## TUBB6, Tubulin beta-6 chain, Arabidopsis thaliana

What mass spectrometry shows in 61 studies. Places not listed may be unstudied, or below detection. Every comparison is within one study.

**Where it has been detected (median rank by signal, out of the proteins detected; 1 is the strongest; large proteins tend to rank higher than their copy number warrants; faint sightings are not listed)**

seedling (Arabidopsis thaliana with Actinacidiphila bryophytorum) [rank 230 of 2400 (1 study)]
seedling (Arabidopsis thaliana with Actinacidiphila cocklensis) [rank 250 of 2400 (1 study)]
shoot [rank 490 of 4100 (6 studies, 320 to 3900)]
cell suspension culture [rank 580 of 4800 (1 study)]
leaf trichomes [rank 350 of 940 (1 study)]
whole plant [rank 940 of 4800 (4 studies, 700 to 1700)]
root [rank 1100 of 4800 (7 studies, 61 to 4600)]
seedling [rank 1000 of 4000 (17 studies, middle half 600 to 1400)]
leaf epidermis (Arabidopsis thaliana with Fusarium graminearum) [rank 1100 of 3600 (1 study)]
leaf [rank 940 of 2700 (12 studies, middle half 820 to 1300)]
rosette [rank 1200 of 3100 (4 studies, 230 to 1800)]
leaf epidermis [rank 1700 of 3700 (1 study)]
mature pollen [rank 1800 of 3700 (1 study)]
cultured cells [rank 1700 of 3500 (3 studies, 1100 to 2300)]

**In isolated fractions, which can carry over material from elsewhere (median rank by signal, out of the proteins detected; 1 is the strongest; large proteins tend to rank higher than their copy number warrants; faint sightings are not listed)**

cultured cells, clathrin-coated vesicles [rank 130 of 3400 (1 study)]
leaf, cell wall [rank 140 of 2300 (1 study)]
cell suspension culture, soluble fraction [rank 610 of 6000 (1 study)]
hypocotyl, cytosol [rank 410 of 1700 (1 study)]
shoot, thylakoids [rank 540 of 2600 (1 study)]
cotyledon, soluble fraction [rank 490 of 1800 (1 study)]
root, plasma membrane [rank 940 of 4800 (1 study)]

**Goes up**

imbibed (48 h) vs freshly harvested seeds, polysomal fraction, in seeds of Arabidopsis thaliana accession Col-0: 6.6× (n=3)
nitrogen starvation vs control with nitrogen, in Arabidopsis thaliana Col-0 plants: 1.6× (n=4)

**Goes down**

ciaf1-1 mutant vs wild type Col-0, in leaves of mature rosette of Arabidopsis thaliana: 1.3× (n=2)
24 h white light vs 0 h (etiolated), in whole seedlings of Arabidopsis thaliana Col-0 grown 3 days in the dark: 2.2× (n=3)
48 h white light vs 0 h (etiolated), in whole seedlings of Arabidopsis thaliana Col-0 grown 3 days in the dark: 2× (n=3)
72 h white light vs 0 h (etiolated), in whole seedlings of Arabidopsis thaliana Col-0 grown 3 days in the dark: 1.9× (n=3)
96 h white light vs 0 h (etiolated), in whole seedlings of Arabidopsis thaliana Col-0 grown 3 days in the dark: 1.5× (n=3)
light-grown vs dark-grown, in Arabidopsis thaliana cell suspension cultures: 1.8× (n=4)

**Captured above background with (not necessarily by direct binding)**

SWP73B-YFP pull-down vs YFP-only control, in anti-GFP pull-downs from three-week-old Arabidopsis thaliana plants: 2.2× (n=6)
SWP73A-YFP pull-down vs YFP-only control, in anti-GFP pull-downs from three-week-old Arabidopsis thaliana plants: 3.9× (n=6)
SWI3D-YFP pull-down vs YFP-only control, in anti-GFP pull-downs from three-week-old Arabidopsis thaliana plants: 2.6× (n=3)
TurboID-ROP6 pull-down vs TurboID-YFP alone, both IAA-treated, in streptavidin pull-downs from 7-day-old Arabidopsis thaliana seedlings expressing TurboID-Venus-ROP6 vs streptavidin pull-downs from 7-day-old Arabidopsis thaliana seedlings expressing TurboID-YFP: 3.4× (n=3)
AtMC3-GFP pull-down vs wild-type (no GFP) pull-down, both well-watered, in anti-GFP pull-downs from 3-week-old Arabidopsis thaliana plants: 2.4× (n=4)
AtMC3-GFP pull-down vs wild-type (no GFP) pull-down, both after water withdrawal for 5 days, in anti-GFP pull-downs from 3-week-old Arabidopsis thaliana plants: 5× (n=4)